# SAUSA300_1174 (DUF3388 domain-containing protein) in Staphylococcus aureus

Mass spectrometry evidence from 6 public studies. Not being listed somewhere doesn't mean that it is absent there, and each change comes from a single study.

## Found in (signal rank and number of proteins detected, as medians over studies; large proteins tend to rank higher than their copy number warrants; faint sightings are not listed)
• cultured cells	#1000 of 1500 (5 studies, 710 to 1100)

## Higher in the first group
• 16 h vs 3 h of growth [cells of Staphylococcus aureus USA300 LAC grown in TSB]: 1.8-fold (n=4)
• growth on bovine serum vs growth on BHI [Staphylococcus aureus JE2 (MRSA) cultures grown on agar]: 16-fold (n=5)
• growth in milk vs growth on BHI [Staphylococcus aureus JE2 (MRSA) cultures grown on agar]: 16-fold (n=5)

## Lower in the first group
• 6 µM L15 (5 h) vs DMSO [Staphylococcus aureus USA300 Lac (JE2) cells]: 2.1-fold (n=4)